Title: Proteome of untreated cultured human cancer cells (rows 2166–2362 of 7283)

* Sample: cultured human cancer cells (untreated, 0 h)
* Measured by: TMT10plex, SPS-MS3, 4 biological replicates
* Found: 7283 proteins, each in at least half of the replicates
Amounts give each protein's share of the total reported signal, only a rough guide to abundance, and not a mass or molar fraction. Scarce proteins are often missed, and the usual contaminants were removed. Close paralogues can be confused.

ADRM1 (Proteasomal ubiquitin receptor ADRM1): 85 ppm; CHTF18 (Chromosome transmission fidelity protein 18 homolog): 85 ppm; ASCC3 (Activating signal cointegrator 1 complex subunit 3): 85 ppm; SAP30 (Histone deacetylase complex subunit SAP30): 85 ppm; ARF5 (ADP-ribosylation factor 5): 85 ppm; CDC42 (Cell division control protein 42 homolog): 85 ppm; PDE4D (3',5'-cyclic-AMP phosphodiesterase 4D): 84 ppm; HDHD5 (Haloacid dehalogenase-like hydrolase domain-containing 5): 84 ppm; BAZ1A (Bromodomain adjacent to zinc finger domain protein 1A): 84 ppm; TTK (Dual specificity protein kinase TTK): 84 ppm; MRPS27 (Small ribosomal subunit protein mS27): 84 ppm; SPECC1L (Cytospin-A): 84 ppm; NLN (Neurolysin, mitochondrial): 84 ppm; SNRPG/SNRPGP15 (Small nuclear ribonucleoprotein G): 84 ppm; CUL5 (Cullin-5): 84 ppm; POLR3D (DNA-directed RNA polymerase III subunit RPC4): 84 ppm.
RHOG (Rho-related GTP-binding protein RhoG): 84 ppm; RCC1L (RCC1-like G exchanging factor-like protein): 84 ppm; RAB6A (Ras-related protein Rab-6A): 84 ppm; PRDX5 (Peroxiredoxin-5, mitochondrial): 84 ppm; NOSIP (Nitric oxide synthase-interacting protein): 84 ppm; ERAL1 (GTPase Era, mitochondrial): 84 ppm; LZTFL1 (Leucine zipper transcription factor-like protein 1): 84 ppm; STXBP3 (Syntaxin-binding protein 3): 84 ppm; PHAX (Phosphorylated adapter RNA export protein): 84 ppm; CYP51A1 (Lanosterol 14-alpha demethylase): 83 ppm; KDM2A (Lysine-specific demethylase 2A): 83 ppm; PCCB (Propionyl-CoA carboxylase beta chain, mitochondrial): 83 ppm; SH3BGR (SH3 domain-binding glutamic acid-rich protein): 83 ppm; CRK (Adapter molecule crk): 83 ppm; AASDHPPT (L-aminoadipate-semialdehyde dehydrogenase-phosphopantetheinyl transferase): 83 ppm; THOC6 (THO complex subunit 6): 83 ppm.
RB1 (Retinoblastoma-associated protein): 83 ppm; TWF1 (Twinfilin-1): 83 ppm; RFX5 (DNA-binding protein RFX5): 83 ppm; MVD (Diphosphomevalonate decarboxylase): 83 ppm; RRM2 (Ribonucleoside-diphosphate reductase subunit M2): 83 ppm; TUBB3 (Tubulin beta-3 chain): 83 ppm; CSTF2 (Cleavage stimulation factor subunit 2): 83 ppm; ITPA (Inosine triphosphate pyrophosphatase): 83 ppm; ABI1 (Abl interactor 1): 83 ppm; ISY1 (Pre-mRNA-splicing factor ISY1 homolog): 83 ppm; DECR1 (2,4-dienoyl-CoA reductase [(3E)-enoyl-CoA-producing], mitochondrial): 83 ppm; DPYSL4 (Dihydropyrimidinase-related protein 4): 83 ppm; SLC25A22 (Mitochondrial glutamate carrier 1): 83 ppm; OXA1L (Mitochondrial inner membrane protein OXA1L): 83 ppm; SCAF11 (Protein SCAF11): 83 ppm; TIMM10 (Mitochondrial import inner membrane translocase subunit Tim10): 82 ppm.
STRN3 (Striatin-3): 82 ppm; DBI (Acyl-CoA-binding protein): 82 ppm; N4BP1 (NEDD4-binding protein 1): 82 ppm; PRP4K (Serine/threonine-protein kinase PRP4 homolog): 82 ppm; ACSF2 (Medium-chain acyl-CoA ligase ACSF2, mitochondrial): 82 ppm; ISCU (Iron-sulfur cluster assembly enzyme ISCU): 82 ppm; CCDC59 (Thyroid transcription factor 1-associated protein 26): 82 ppm; RRP15 (RRP15-like protein): 82 ppm; PSMD8 (26S proteasome non-ATPase regulatory subunit 8): 82 ppm; ETF1 (Eukaryotic peptide chain release factor subunit 1): 82 ppm; RPRD1B (Regulation of nuclear pre-mRNA domain-containing protein 1B): 82 ppm; TRMT13 (tRNA:m(4)X modification enzyme TRM13 homolog): 82 ppm; GMPPB (Mannose-1-phosphate guanylyltransferase catalytic subunit beta): 82 ppm; COX7C (Cytochrome c oxidase subunit 7C, mitochondrial): 82 ppm; ZPR1 (Zinc finger protein ZPR1): 82 ppm; PPP2CA (Serine/threonine-protein phosphatase 2A catalytic subunit alpha isoform): 82 ppm.
RASAL2 (Ras GTPase-activating protein nGAP): 82 ppm; PSMF1 (Proteasome inhibitor PI31 subunit): 82 ppm; RAB11FIP1 (Rab11 family-interacting protein 1): 82 ppm; MAD2L1 (Mitotic spindle assembly checkpoint protein MAD2A): 82 ppm; NDC80 (Kinetochore protein NDC80 homolog): 82 ppm; SCAF8 (SR-related and CTD-associated factor 8): 81 ppm; NFXL1 (NF-X1-type zinc finger protein NFXL1): 81 ppm; SLMAP (Sarcolemmal membrane-associated protein): 81 ppm; NUMB (Protein numb homolog): 81 ppm; ACAP2 (Arf-GAP with coiled-coil, ANK repeat and PH domain-containing protein 2): 81 ppm; CBLB (E3 ubiquitin-protein ligase CBL-B): 81 ppm; CCNB1 (G2/mitotic-specific cyclin-B1): 81 ppm; SH3GLB1 (Endophilin-B1): 81 ppm; AKT1 (RAC-alpha serine/threonine-protein kinase): 81 ppm; NOVA1 (RNA-binding protein Nova-1): 81 ppm; TTC5 (Tetratricopeptide repeat protein 5): 81 ppm.
SZRD1 (SUZ RNA-binding domain-containing): 81 ppm; POLE3 (DNA polymerase epsilon subunit 3): 81 ppm; FHL1 (Four and a half LIM domains protein 1): 81 ppm; SOD1 (Superoxide dismutase [Cu-Zn]): 81 ppm; TDP1 (Tyrosyl-DNA phosphodiesterase 1): 81 ppm; STK10 (Serine/threonine-protein kinase 10): 80 ppm; TOMM40 (Mitochondrial import receptor subunit TOM40 homolog): 80 ppm; TIMELESS (Protein timeless homolog): 80 ppm; PFKP (ATP-dependent 6-phosphofructokinase, platelet type): 80 ppm; DBR1 (Lariat debranching enzyme): 80 ppm; PKN1 (Serine/threonine-protein kinase N1): 80 ppm; FDFT1 (Squalene synthase): 80 ppm; CEP55 (Centrosomal protein of 55 kDa): 80 ppm; GOLIM4 (Golgi integral membrane protein 4): 80 ppm; TNRC6B (Trinucleotide repeat-containing gene 6B protein): 80 ppm; EML2 (EMAP like 2): 80 ppm.
ANKZF1 (tRNA endonuclease ANKZF1): 80 ppm; ASH2L (Set1/Ash2 histone methyltransferase complex subunit ASH2): 80 ppm; NELFE (Negative elongation factor E): 80 ppm; QRICH1 (Transcriptional regulator QRICH1): 80 ppm; NAP1L1 (Nucleosome assembly protein 1-like 1): 80 ppm; SEC22B (Vesicle-trafficking protein SEC22b): 80 ppm; USP16 (Ubiquitin carboxyl-terminal hydrolase 16): 80 ppm; POFUT1 (GDP-fucose protein O-fucosyltransferase 1): 80 ppm; GXYLT1 (Glucoside xylosyltransferase 1): 80 ppm; SNRPD3 (Small nuclear ribonucleoprotein Sm D3): 80 ppm; RRS1 (Ribosome biogenesis regulatory protein homolog): 80 ppm; PINX1 (PIN2/TERF1-interacting telomerase inhibitor 1): 80 ppm; GPX4 (Phospholipid hydroperoxide glutathione peroxidase GPX4): 79 ppm; COX20 (Cytochrome c oxidase assembly protein COX20, mitochondrial): 79 ppm; EXOC5 (Exocyst complex component 5): 79 ppm; COMMD8 (COMM domain-containing protein 8): 79 ppm.
TSEN34 (tRNA-splicing endonuclease subunit Sen34): 79 ppm; APEH (Acylamino-acid-releasing enzyme): 79 ppm; ORC3 (Origin recognition complex subunit 3): 79 ppm; HDGFL3 (Hepatoma-derived growth factor-related protein 3): 79 ppm; INTS4 (Integrator complex subunit 4): 79 ppm; RPL29 (Large ribosomal subunit protein eL29): 79 ppm; LAS1L (Ribosomal biogenesis protein LAS1L): 79 ppm; KPNA4 (Importin subunit alpha-3): 79 ppm; GRWD1 (Glutamate-rich WD repeat-containing protein 1): 79 ppm; CTDSPL2 (CTD small phosphatase-like protein 2): 79 ppm; LAMP1 (Lysosome-associated membrane glycoprotein 1): 79 ppm; SNAP23 (Synaptosomal-associated protein 23): 79 ppm; GPATCH4 (G patch domain-containing protein 4): 79 ppm; GNL1 (Guanine nucleotide-binding protein-like 1): 78 ppm; HMGN2 (Non-histone chromosomal protein HMG-17): 78 ppm; MRPL53 (Large ribosomal subunit protein mL53): 78 ppm.
LIN7C (Protein lin-7 homolog C): 78 ppm; CDK13 (Cyclin-dependent kinase 13): 78 ppm; H1-10 (Histone H1.10): 78 ppm; AK1 (Adenylate kinase isoenzyme 1): 78 ppm; SNAP29 (Synaptosomal-associated protein 29): 78 ppm; PTCD1 (Pentatricopeptide repeat-containing protein 1, mitochondrial): 78 ppm; NME3 (Nucleoside diphosphate kinase 3): 78 ppm; VPS41 (Vacuolar protein sorting-associated protein 41 homolog): 78 ppm; TBC1D4 (TBC1 domain family member 4): 78 ppm; MAPK9 (Mitogen-activated protein kinase 9): 78 ppm; ALDH4A1 (Delta-1-pyrroline-5-carboxylate dehydrogenase, mitochondrial): 78 ppm; ICAM5 (Intercellular adhesion molecule 5): 78 ppm; TGS1 (Trimethylguanosine synthase): 78 ppm; XRN1 (5'-3' exoribonuclease 1): 78 ppm; FNBP4 (Formin-binding protein 4): 78 ppm; CUL4B (Cullin-4B): 78 ppm.
QDPR (Dihydropteridine reductase): 78 ppm; AKAP17A (A-kinase anchor protein 17A): 77 ppm; SURF2 (Surfeit locus protein 2): 77 ppm; VPS26B (Vacuolar protein sorting-associated protein 26B): 77 ppm; ZNF362 (Zinc finger protein 362): 77 ppm; PRPF38B (Pre-mRNA-splicing factor 38B): 77 ppm; CENPE (Centromere-associated protein E): 77 ppm; ACTR1A (Alpha-centractin): 77 ppm; MRPL4 (Large ribosomal subunit protein uL4m): 77 ppm; INTS3 (Integrator complex subunit 3): 77 ppm; FNBP1L (Formin-binding protein 1-like): 77 ppm; INTS1 (Integrator complex subunit 1): 77 ppm; QSER1 (Glutamine and serine-rich protein 1): 77 ppm; DLGAP5 (Disks large-associated protein 5): 77 ppm; FBLIM1 (Filamin-binding LIM protein 1): 77 ppm; EXOSC3 (Exosome complex component RRP40): 77 ppm.
TK1 (Thymidine kinase, cytosolic): 77 ppm; RBFOX2/RBFOX1 (RNA binding protein fox-1 homolog 2): 77 ppm; ANKFY1 (Rabankyrin-5): 77 ppm; IFIT5 (Interferon-induced protein with tetratricopeptide repeats 5): 77 ppm; AP2A2 (AP-2 complex subunit alpha-2): 77 ppm; CCNA2 (Cyclin-A2): 77 ppm; GADD45GIP1 (Large ribosomal subunit protein mL64): 77 ppm; FN3KRP (Ketosamine-3-kinase): 77 ppm; CPSF2 (Cleavage and polyadenylation specificity factor subunit 2): 77 ppm; FKBP2 (Peptidyl-prolyl cis-trans isomerase FKBP2): 77 ppm; KGD4 (Alpha-ketoglutarate dehydrogenase component 4): 77 ppm; PRIM2 (DNA primase large subunit): 77 ppm; PER3 (Period circadian protein homolog 3): 77 ppm; PHRF1 (PHD and RING finger domain-containing protein 1): 77 ppm; FYCO1 (FYVE and coiled-coil domain-containing protein 1): 77 ppm; HEBP1 (Heme-binding protein 1): 77 ppm.
TYMS (Thymidylate synthase): 77 ppm; MRPL50 (Large ribosomal subunit protein mL50): 77 ppm; CDC42EP1 (Cdc42 effector protein 1): 77 ppm; SPARC (SPARC): 77 ppm; ATP5ME (ATP synthase F(0) complex subunit e, mitochondrial): 76 ppm; ALCAM (CD166 antigen): 76 ppm; MYO9B (Unconventional myosin-IXb): 76 ppm; ADPRS (ADP-ribosylhydrolase ARH3): 76 ppm; NUDCD3 (NudC domain-containing protein 3): 76 ppm; AHCYL1 (S-adenosylhomocysteine hydrolase-like protein 1): 76 ppm; NLRP2 (NACHT, LRR and PYD domains-containing protein 2): 76 ppm; DPP9 (Dipeptidyl peptidase 9): 76 ppm; EIF2B4 (Translation initiation factor eIF2B subunit delta): 76 ppm; ARMC6 (Armadillo repeat-containing protein 6): 76 ppm; OPLAH (5-oxoprolinase): 76 ppm; FAM32A (Protein FAM32A): 76 ppm.
EGLN1 (Egl nine homolog 1): 76 ppm; CARS: 76 ppm; RNF114 (E3 ubiquitin-protein ligase RNF114): 76 ppm; UBQLN2 (Ubiquilin-2): 76 ppm; USP48 (Ubiquitin carboxyl-terminal hydrolase 48): 76 ppm.